Title: ATP-dependent RNA helicase (PF3D7_0405000), Plasmodium falciparum [Q8I1X9]

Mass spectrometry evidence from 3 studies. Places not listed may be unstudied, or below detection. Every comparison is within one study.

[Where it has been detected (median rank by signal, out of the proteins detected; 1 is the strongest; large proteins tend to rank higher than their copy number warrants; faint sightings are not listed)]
- gametocytes; no. 1100 of 4300 (1 study)
- cultured cells; no. 2300 of 3800 (2 studies, 2000 to 2600)
- asexual blood stage (Plasmodium falciparum with Homo sapiens); no. 3700 of 5900 (1 study)